**TRAES_3BF067800120CFD_c1 (Uncharacterized protein) in Triticum aestivum**

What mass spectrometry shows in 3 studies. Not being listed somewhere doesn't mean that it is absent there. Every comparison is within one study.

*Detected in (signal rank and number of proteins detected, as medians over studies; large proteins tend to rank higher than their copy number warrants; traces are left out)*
• root: no. 400 of 6100 (1 study)
• leaf: no. 720 of 4100 (1 study)
• wheat flour: no. 1100 of 1900 (1 study)

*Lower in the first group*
• drought (20% PEG-6000, 8 days) vs control, in leaves of hydroponically grown wheat seedlings (cultivar Leningradskaya 6): 1.3× (n=3)